**FGT1 – Protein FORGETTER 1, Arabidopsis thaliana**

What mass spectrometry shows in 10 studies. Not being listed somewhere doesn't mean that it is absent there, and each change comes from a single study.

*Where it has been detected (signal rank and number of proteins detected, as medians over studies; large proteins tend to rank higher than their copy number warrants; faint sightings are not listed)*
* root [no. 2600 of 4800 (1 study)]
* seed [no. 4600 of 7800 (1 study)]

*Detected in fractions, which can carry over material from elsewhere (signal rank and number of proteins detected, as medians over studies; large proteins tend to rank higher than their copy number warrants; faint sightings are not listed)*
* leaf nuclei, nuclear extract [no. 280 of 1600 (1 study)]
* inflorescence, nuclei-enriched extract [no. 700 of 3200 (1 study)]

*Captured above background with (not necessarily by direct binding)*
* FUL-GFP pull-down vs control anti-GFP IP without FUL-GFP [anti-GFP immunoprecipitates from nuclei of inflorescence meristems of Arabidopsis thaliana 35S:AP1-GR ap1 cal plants]: quantified only in IM FUL-GFP IP (n=2)
* TRB1-GFP pull-down vs EDS1-GFP background control [anti-GFP pull-downs from nuclei-enriched extracts of leaves of transgenic Arabidopsis thaliana plants]: 4.3-fold (n=3)
* TRB3-GFP pull-down vs EDS1-GFP background control [anti-GFP pull-downs from nuclei-enriched extracts of leaves of transgenic Arabidopsis thaliana plants]: 6.2-fold (n=3)
* YFP-RH3 pull-down vs untransformed control, Pst DC3000 (HopZ1a) inoculated [anti-GFP pull-downs from leaves of adult Arabidopsis thaliana plants inoculated with Pseudomonas syringae pv. tomato DC3000 (HopZ1a)]: quantified only in RH3 HopZ1a (n=3)
* FUL-GFP pull-down vs control anti-GFP IP without FUL-GFP [anti-GFP immunoprecipitates from nuclei of stage 12-16 pistils of Arabidopsis thaliana]: quantified only in Pistil FUL-GFP IP (n=3)
* GBPL3-TurboID-3HA pull-down vs wild-type control pull-down [streptavidin pull-downs from biotin-treated 7-day-old Arabidopsis thaliana seedlings]: quantified only in GBPL3 bait (n=2)
* histone H2B-TurboID pull-down vs nuclear TurboID-YFP control [biotin-labelled streptavidin pull-downs from transgenic Arabidopsis thaliana seedlings expressing nuclear TurboID-YFP]: 2.4-fold (n=3)
* CHR4 pull-down vs YFP alone [GFP-trap pull-downs from nuclei of Arabidopsis thaliana shoot tissue]: 63-fold (n=3)
* AP1 pull-down vs YFP alone [GFP-trap pull-downs from nuclei of Arabidopsis thaliana shoot tissue]: 16-fold (n=3)